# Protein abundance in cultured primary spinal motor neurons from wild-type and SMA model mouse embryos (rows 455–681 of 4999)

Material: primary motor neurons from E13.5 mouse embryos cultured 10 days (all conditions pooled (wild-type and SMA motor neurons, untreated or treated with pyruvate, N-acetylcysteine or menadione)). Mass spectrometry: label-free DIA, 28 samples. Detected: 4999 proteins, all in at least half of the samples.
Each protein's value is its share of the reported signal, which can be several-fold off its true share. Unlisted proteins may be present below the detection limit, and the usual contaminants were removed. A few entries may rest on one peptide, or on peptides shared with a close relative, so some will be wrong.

Tardbp (TAR DNA-binding protein 43) [Q921F2]: 0.038%; Cbr1 (Carbonyl reductase [NADPH] 1) [P48758]: 0.038%; Rpl21 (Large ribosomal subunit protein eL21) [O09167]: 0.038%; Slc25a12 (Electrogenic aspartate/glutamate antiporter SLC25A12, mitochondrial) [Q8BH59]: 0.038%; Rps17 (Small ribosomal subunit protein eS17) [P63276]: 0.038%; Nefm (Neurofilament medium polypeptide) [P08553]: 0.038%; Cox6b1 (Cytochrome c oxidase subunit 6B1) [P56391]: 0.038%; Dcx (Neuronal migration protein doublecortin) [O88809]: 0.038%; Anp32a (Acidic leucine-rich nuclear phosphoprotein 32 family member A) [O35381]: 0.038%; Hnrnpul2 (Heterogeneous nuclear ribonucleoprotein U-like protein 2) [Q00PI9]: 0.038%; Ppid (Peptidyl-prolyl cis-trans isomerase D) [Q9CR16]: 0.037%; Acat2 (Acetyl-CoA acetyltransferase, cytosolic) [Q8CAY6]: 0.037%; Pgls (6-phosphogluconolactonase) [Q9CQ60]: 0.037%; Mtco2 (Cytochrome c oxidase subunit 2) [P00405]: 0.037%.
Capza1 (F-actin-capping protein subunit alpha-1) [P47753]: 0.037%; Ndufa4 (Cytochrome c oxidase subunit NDUFA4) [Q62425]: 0.037%; Pygm (Glycogen phosphorylase, muscle form) [Q9WUB3]: 0.037%; Srsf2 (Serine/arginine-rich splicing factor 2) [Q62093]: 0.037%; Sumo3 (Small ubiquitin-related modifier 3) [Q9Z172]: 0.037%; Actr1a (Alpha-centractin) [P61164]: 0.037%; Gsk3b (Glycogen synthase kinase-3 beta) [Q9WV60]: 0.037%; Vcl (Vinculin) [Q64727]: 0.037%; Otub1 (Ubiquitin thioesterase OTUB1) [Q7TQI3]: 0.037%; Slc25a11 (Mitochondrial 2-oxoglutarate/malate carrier protein) [Q9CR62]: 0.037%; Hprt1 (Hypoxanthine-guanine phosphoribosyltransferase) [P00493]: 0.037%; Hsph1 (Heat shock protein 105 kDa) [Q61699]: 0.037%; Calu (Calumenin) [O35887]: 0.037%; Hmgb3 (High mobility group protein B3) [O54879]: 0.037%.
Capzb (F-actin-capping protein subunit beta) [P47757]: 0.036%; Ppa1 (Inorganic pyrophosphatase) [Q9D819]: 0.036%; Cap1 (Adenylyl cyclase-associated protein 1) [P40124]: 0.036%; Arpc2 (Actin-related protein 2/3 complex subunit 2) [Q9CVB6]: 0.036%; Atp6v1e1 (V-type proton ATPase subunit E 1) [P50518]: 0.036%; Ncam2 (Neural cell adhesion molecule 2) [O35136]: 0.036%; Ppib (Peptidyl-prolyl cis-trans isomerase B) [P24369]: 0.036%; Suclg1 (Succinate--CoA ligase [ADP/GDP-forming] subunit alpha, mitochondrial) [Q9WUM5]: 0.036%; Gars1 (Glycine--tRNA ligase) [Q9CZD3]: 0.036%; Atp2a2 (Sarcoplasmic/endoplasmic reticulum calcium ATPase 2) [O55143]: 0.035%; Dlst (Dihydrolipoyllysine-residue succinyltransferase component of 2-oxoglutarate dehydrogenase complex, mitochondrial) [Q9D2G2]: 0.035%; Cd47 (Leukocyte surface antigen CD47) [Q61735]: 0.035%; Lmnb1 (Lamin-B1) [P14733]: 0.035%; Rpl18 (Large ribosomal subunit protein eL18) [P35980]: 0.035%.
Sh3gl2 (Endophilin-A1) [Q62420]: 0.035%; Rpl10a (Large ribosomal subunit protein uL1) [P53026]: 0.035%; Psma2 (Proteasome subunit alpha type-2) [P49722]: 0.035%; Echs1 (Enoyl-CoA hydratase, mitochondrial) [Q8BH95]: 0.035%; Ap2a2 (AP-2 complex subunit alpha-2) [P17427]: 0.035%; Dpp6 (A-type potassium channel modulatory protein DPP6) [Q9Z218]: 0.035%; Rps10 (Small ribosomal subunit protein eS10) [P63325]: 0.035%; Pygb (Glycogen phosphorylase, brain form) [Q8CI94]: 0.035%; Nsfl1c (NSFL1 cofactor p47) [Q9CZ44]: 0.035%; Skp1 (S-phase kinase-associated protein 1) [Q9WTX5]: 0.035%; Psmd4 (26S proteasome non-ATPase regulatory subunit 4) [O35226]: 0.035%; Cacybp (Calcyclin-binding protein) [Q9CXW3]: 0.035%; Psma5 (Proteasome subunit alpha type-5) [Q9Z2U1]: 0.035%; Elavl3 (ELAV-like protein 3) [Q60900]: 0.035%.
Sod2 (Superoxide dismutase [Mn], mitochondrial) [P09671]: 0.035%; Prkcsh (Glucosidase 2 subunit beta) [O08795]: 0.035%; Tubb4a (Tubulin beta-4A chain) [Q9D6F9]: 0.035%; Rpl32 (Large ribosomal subunit protein eL32) [P62911]: 0.035%; Hpcal4 (Hippocalcin-like protein 4) [Q8BGZ1]: 0.034%; Gnaq (Guanine nucleotide-binding protein G(q) subunit alpha) [P21279]: 0.034%; Akr1b1 (Aldo-keto reductase family 1 member B1) [P45376]: 0.034%; Ube2m (NEDD8-conjugating enzyme Ubc12) [P61082]: 0.034%; Ddx1 (ATP-dependent RNA helicase DDX1) [Q91VR5]: 0.034%; Myef2 (Myelin expression factor 2) [Q8C854]: 0.034%; Nudc (Nuclear migration protein nudC) [O35685]: 0.034%; Abat (4-aminobutyrate aminotransferase, mitochondrial) [P61922]: 0.034%; G3bp2 (Ras GTPase-activating protein-binding protein 2) [P97379]: 0.034%; Atp6v1h (V-type proton ATPase subunit H) [Q8BVE3]: 0.034%.
Prkaca (cAMP-dependent protein kinase catalytic subunit alpha) [P05132]: 0.034%; Srm (Spermidine synthase) [Q64674]: 0.033%; Glrx3 (Glutaredoxin-3) [Q9CQM9]: 0.033%; Arl3 (ADP-ribosylation factor-like protein 3) [Q9WUL7]: 0.033%; Kras (GTPase KRas) [P32883]: 0.033%; Camk2g (Calcium/calmodulin-dependent protein kinase type II subunit gamma) [Q923T9]: 0.033%; Dnaja1 (DnaJ homolog subfamily A member 1) [P63037]: 0.033%; Napg (Gamma-soluble NSF attachment protein) [Q9CWZ7]: 0.033%; Tufm (Elongation factor Tu, mitochondrial) [Q8BFR5]: 0.033%; Rab10 (Ras-related protein Rab-10) [P61027]: 0.033%; Nap1l1 (Nucleosome assembly protein 1-like 1) [P28656]: 0.033%; Cul2 (Cullin-2) [Q9D4H8]: 0.033%; Septin3 (Neuronal-specific septin-3) [Q9Z1S5]: 0.033%; Copa (Coatomer subunit alpha) [Q8CIE6]: 0.033%.
Srsf7 (Serine/arginine-rich splicing factor 7) [Q8BL97]: 0.033%; St13 (Hsc70-interacting protein) [Q99L47]: 0.033%; Myh9 (Myosin-9) [Q8VDD5]: 0.033%; Ptma (Prothymosin alpha) [P26350]: 0.033%, seen in 19 of 28; Coro1c (Coronin-1C) [Q9WUM4]: 0.033%; Map1a (Microtubule-associated protein 1A) [Q9QYR6]: 0.033%; Elob (Elongin-B) [P62869]: 0.032%; Ddx5 (Probable ATP-dependent RNA helicase DDX5) [Q61656]: 0.032%; Atp5pf (ATP synthase peripheral stalk subunit F6, mitochondrial) [P97450]: 0.032%; Msn (Moesin) [P26041]: 0.032%; Rps27 (Small ribosomal subunit protein eS27) [Q6ZWU9]: 0.032%; Atp2b1 (Plasma membrane calcium-transporting ATPase 1) [G5E829]: 0.032%; Rpl9 (Large ribosomal subunit protein uL6) [P51410]: 0.032%; Tpm4 (Tropomyosin alpha-4 chain) [Q6IRU2]: 0.032%.
Tagln3 (Transgelin-3) [Q9R1Q8]: 0.032%; Etfb (Electron transfer flavoprotein subunit beta) [Q9DCW4]: 0.032%; Pld3 (5'-3' exonuclease PLD3) [O35405]: 0.032%; Eif3a (Eukaryotic translation initiation factor 3 subunit A) [P23116]: 0.032%; Acp1 (Low molecular weight phosphotyrosine protein phosphatase) [Q9D358]: 0.032%; Dynlrb1 (Dynein light chain roadblock-type 1) [P62627]: 0.032%; Ncdn (Neurochondrin) [Q9Z0E0]: 0.032%; Lmna (Prelamin-A/C) [P48678]: 0.032%; Ckmt1 (Creatine kinase U-type, mitochondrial) [P30275]: 0.032%; Septin7 (Septin-7) [O55131]: 0.032%; Phyhipl (Phytanoyl-CoA hydroxylase-interacting protein-like) [Q8BGT8]: 0.032%; Rpl34 (Large ribosomal subunit protein eL34) [Q9D1R9]: 0.032%; Reep5 (Receptor expression-enhancing protein 5) [Q60870]: 0.032%; Ranbp1 (Ran-specific GTPase-activating protein) [P34022]: 0.032%.
Anxa6 (Annexin A6) [P14824]: 0.032%; Uqcrh (Cytochrome b-c1 complex subunit 6, mitochondrial) [P99028]: 0.031%; Atp5pb (ATP synthase peripheral stalk subunit b, mitochondrial) [Q9CQQ7]: 0.031%; Serpinh1 (Serpin H1) [P19324]: 0.031%; Pcp4 (Calmodulin regulator protein PCP4) [P63054]: 0.031%; Prep (Prolyl endopeptidase) [Q9QUR6]: 0.031%; Nap1l4 (Nucleosome assembly protein 1-like 4) [Q78ZA7]: 0.031%; Dbn1 (Drebrin) [Q9QXS6]: 0.031%; Elfn2 (Protein phosphatase 1 regulatory subunit 29) [Q68FM6]: 0.031%; Rab14 (Ras-related protein Rab-14) [Q91V41]: 0.031%; Cisd1 (CDGSH iron-sulfur domain-containing protein 1) [Q91WS0]: 0.031%; Arpc3 (Actin-related protein 2/3 complex subunit 3) [Q9JM76]: 0.031%; Snd1 (Staphylococcal nuclease domain-containing protein 1) [Q78PY7]: 0.031%; Gstp1 (Glutathione S-transferase P 1) [P19157]: 0.031%.
Mapk1 (Mitogen-activated protein kinase 1) [P63085]: 0.031%; Arpc5 (Actin-related protein 2/3 complex subunit 5) [Q9CPW4]: 0.03%; Rap1a (Ras-related protein Rap-1A) [P62835]: 0.03%; Atp6v1g1 (V-type proton ATPase subunit G 1) [Q9CR51]: 0.03%; Adh5 (Alcohol dehydrogenase class-3) [P28474]: 0.03%; Trim28 (Transcription intermediary factor 1-beta) [Q62318]: 0.03%; Syncrip (Heterogeneous nuclear ribonucleoprotein Q) [Q7TMK9]: 0.03%; Mgst1 (Microsomal glutathione S-transferase 1) [Q91VS7]: 0.03%; Prkar2b (cAMP-dependent protein kinase type II-beta regulatory subunit) [P31324]: 0.03%; Rpl18a (Large ribosomal subunit protein eL20) [P62717]: 0.03%; Psmd3 (26S proteasome non-ATPase regulatory subunit 3) [P14685]: 0.03%; Rab1a (Ras-related protein Rab-1A) [P62821]: 0.03%; Thy1 (Thy-1 membrane glycoprotein) [P01831]: 0.03%; Eif4h (Eukaryotic translation initiation factor 4H) [Q9WUK2]: 0.03%.
Atxn10 (Ataxin-10) [P28658]: 0.029%; Ddb1 (DNA damage-binding protein 1) [Q3U1J4]: 0.029%; Rpn2 (Dolichyl-diphosphooligosaccharide--protein glycosyltransferase subunit 2) [Q9DBG6]: 0.029%; Rufy3 (Protein RUFY3) [Q9D394]: 0.029%; Arl8a (ADP-ribosylation factor-like protein 8A) [Q8VEH3]: 0.029%; Ndrg2 (Protein NDRG2) [Q9QYG0]: 0.029%; Mrpl46 (Large ribosomal subunit protein mL46) [Q9EQI8]: 0.029%; Impa1 (Inositol monophosphatase 1) [O55023]: 0.029%; Psmc1 (26S proteasome regulatory subunit 4) [P62192]: 0.029%; Ilf2 (Interleukin enhancer-binding factor 2) [Q9CXY6]: 0.029%; Map6 (Microtubule-associated protein 6) [Q7TSJ2]: 0.029%; Ddx3x (ATP-dependent RNA helicase DDX3X) [Q62167]: 0.029%; Ctnnb1 (Catenin beta-1) [Q02248]: 0.029%; Nono (Non-POU domain-containing octamer-binding protein) [Q99K48]: 0.029%.
Ube2d2 (Ubiquitin-conjugating enzyme E2 D2) [P62838]: 0.029%; Ndufv1 (NADH dehydrogenase [ubiquinone] flavoprotein 1, mitochondrial) [Q91YT0]: 0.029%; Eif4b (Eukaryotic translation initiation factor 4B) [Q8BGD9]: 0.029%; Psmd6 (26S proteasome non-ATPase regulatory subunit 6) [Q99JI4]: 0.029%; Aldh2 (Aldehyde dehydrogenase, mitochondrial) [P47738]: 0.029%; Rhob (Rho-related GTP-binding protein RhoB) [P62746]: 0.029%; Copb2 (Coatomer subunit beta') [O55029]: 0.029%; Lsamp (Limbic system-associated membrane protein) [Q8BLK3]: 0.029%; Ndufa10 (NADH dehydrogenase [ubiquinone] 1 alpha subcomplex subunit 10, mitochondrial) [Q99LC3]: 0.028%; Pdia4 (Protein disulfide-isomerase A4) [P08003]: 0.028%; Hadha (Trifunctional enzyme subunit alpha, mitochondrial) [Q8BMS1]: 0.028%; Eftud2 (116 kDa U5 small nuclear ribonucleoprotein component) [O08810]: 0.028%; Ndufs1 (NADH-ubiquinone oxidoreductase 75 kDa subunit, mitochondrial) [Q91VD9]: 0.028%; Pqbp1 (Polyglutamine-binding protein 1) [Q91VJ5]: 0.028%.
Pfkm (ATP-dependent 6-phosphofructokinase, muscle type) [P47857]: 0.028%; Tbca (Tubulin-specific chaperone A) [P48428]: 0.028%; Tm9sf3 (Transmembrane 9 superfamily member 3) [Q9ET30]: 0.028%; Mocs3 (Adenylyltransferase and sulfurtransferase MOCS3) [A2BDX3]: 0.028%; Psmb1 (Proteasome subunit beta type-1) [O09061]: 0.028%; Septin11 (Septin-11) [Q8C1B7]: 0.028%; Hnrnpdl (Heterogeneous nuclear ribonucleoprotein D-like) [Q9Z130]: 0.028%; Epb41l3 (Band 4.1-like protein 3) [Q9WV92]: 0.028%; Srsf4 (Serine/arginine-rich splicing factor 4) [Q8VE97]: 0.028%; Sfxn3 (Sideroflexin-3) [Q91V61]: 0.028%; Kpnb1 (Importin subunit beta-1) [P70168]: 0.028%; Dnm1l (Dynamin-1-like protein) [Q8K1M6]: 0.028%; Cttn (Src substrate cortactin) [Q60598]: 0.028%; Pafah1b3 (Platelet-activating factor acetylhydrolase IB subunit alpha1) [Q61205]: 0.028%.
Rpl36 (Large ribosomal subunit protein eL36) [P47964]: 0.028%; Atox1 (Copper transport protein ATOX1) [O08997]: 0.028%; Eif2s1 (Eukaryotic translation initiation factor 2 subunit 1) [Q6ZWX6]: 0.028%; Dars1 (Aspartate--tRNA ligase, cytoplasmic) [Q922B2]: 0.028%; Ogdh (2-oxoglutarate dehydrogenase complex component E1) [Q60597]: 0.027%; Dapk1 (Death-associated protein kinase 1) [Q80YE7]: 0.027%, seen in 25 of 28; Pdlim1 (PDZ and LIM domain protein 1) [O70400]: 0.027%; Pcsk1n (ProSAAS) [Q9QXV0]: 0.027%; Psmd1 (26S proteasome non-ATPase regulatory subunit 1) [Q3TXS7]: 0.027%; Lrpprc (Leucine-rich PPR motif-containing protein, mitochondrial) [Q6PB66]: 0.027%; Cyb5r3 (NADH-cytochrome b5 reductase 3) [Q9DCN2]: 0.027%; Rad23b (UV excision repair protein RAD23 homolog B) [P54728]: 0.027%; Gls (Glutaminase kidney isoform, mitochondrial) [D3Z7P3]: 0.027%; Psmc6 (26S proteasome regulatory subunit 10B) [P62334]: 0.027%.
Ap1b1 (AP-1 complex subunit beta-1) [O35643]: 0.027%; Usp14 (Ubiquitin carboxyl-terminal hydrolase 14) [Q9JMA1]: 0.027%; Ppp1ca (Serine/threonine-protein phosphatase PP1-alpha catalytic subunit) [P62137]: 0.027%; Rps5 (Small ribosomal subunit protein uS7) [P97461]: 0.027%; Arcn1 (Coatomer subunit delta) [Q5XJY5]: 0.027%; Dnm3 (Dynamin-3) [Q8BZ98]: 0.027%; Cnn2 (Calponin-2) [Q08093]: 0.027%; Idh3g (Isocitrate dehydrogenase [NAD] subunit gamma 1, mitochondrial) [P70404]: 0.026%; Itgb1 (Integrin beta-1) [P09055]: 0.026%; Idi1 (Isopentenyl-diphosphate Delta-isomerase 1) [P58044]: 0.026%; Pfdn2 (Prefoldin subunit 2) [O70591]: 0.026%; Hspa4l (Heat shock 70 kDa protein 4L) [P48722]: 0.026%; Arg2 (Arginase-2, mitochondrial) [O08691]: 0.026%; Nars1 (Asparagine--tRNA ligase, cytoplasmic) [Q8BP47]: 0.026%.
Txnrd1 (Thioredoxin reductase 1, cytoplasmic) [Q9JMH6]: 0.026%; Rbm3 (RNA-binding protein 3) [O89086]: 0.026%; Lrp1 (Prolow-density lipoprotein receptor-related protein 1) [Q91ZX7]: 0.026%; Wars1 (Tryptophan--tRNA ligase, cytoplasmic) [P32921]: 0.026%; Ndufb10 (NADH dehydrogenase [ubiquinone] 1 beta subcomplex subunit 10) [Q9DCS9]: 0.026%; Glod4 (Glyoxalase domain-containing protein 4) [Q9CPV4]: 0.026%; Capn2 (Calpain-2 catalytic subunit) [O08529]: 0.026%; Plec (Plectin) [Q9QXS1]: 0.026%; Atp6v1f (V-type proton ATPase subunit F) [Q9D1K2]: 0.026%; Yars1 (Tyrosine--tRNA ligase, cytoplasmic) [Q91WQ3]: 0.026%; Atp5mk (ATP synthase F(0) complex subunit k, mitochondrial) [Q78IK2]: 0.026%; Atp1b2 (Sodium/potassium-transporting ATPase subunit beta-2) [P14231]: 0.026%; Dync1li1 (Cytoplasmic dynein 1 light intermediate chain 1) [Q8R1Q8]: 0.026%; Ppp3r1 (Calcineurin subunit B type 1) [Q63810]: 0.026%.
Psmd8 (26S proteasome non-ATPase regulatory subunit 8) [Q9CX56]: 0.026%; Sub1 (Activated RNA polymerase II transcriptional coactivator p15) [P11031]: 0.026%; Tpm2 (Tropomyosin beta chain) [P58774]: 0.026%.